**CNAG_05131 (HMG box domain-containing protein) in Cryptococcus neoformans**

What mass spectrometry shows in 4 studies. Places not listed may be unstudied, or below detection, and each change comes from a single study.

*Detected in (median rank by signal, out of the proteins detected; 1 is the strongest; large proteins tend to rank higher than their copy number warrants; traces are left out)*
  cultured cells — rank 500 of 2700 (3 studies, 360 to 540)

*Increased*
  Cryptococcus neoformans KN99 cells; DMEM at 37°C and 5% CO2 vs YPD at 30°C, wild type: 1.8-fold (n=4)

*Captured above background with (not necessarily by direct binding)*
  anti-HA pull-downs from Cryptococcus neoformans var. grubii H99 cells grown in YPD; Dnj4-HA pull-down vs untagged wild-type control: quantified only in Dnj4-HA bait (n=2)